## Rattus norvegicus LOC102553386, SUMO-conjugating enzyme

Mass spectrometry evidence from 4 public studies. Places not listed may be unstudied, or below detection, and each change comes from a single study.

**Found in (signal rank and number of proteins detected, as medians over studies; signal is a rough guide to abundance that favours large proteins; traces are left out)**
  Sertoli cells  no. 750 of 4400 (1 study)
  spermatocytes  no. 920 of 4300 (1 study)
  spermatids  no. 970 of 4200 (1 study)
  neurointermediate lobe of pituitary  no. 1600 of 7400 (2 studies, 1400 to 1700)
  heart  no. 3000 of 6700 (1 study)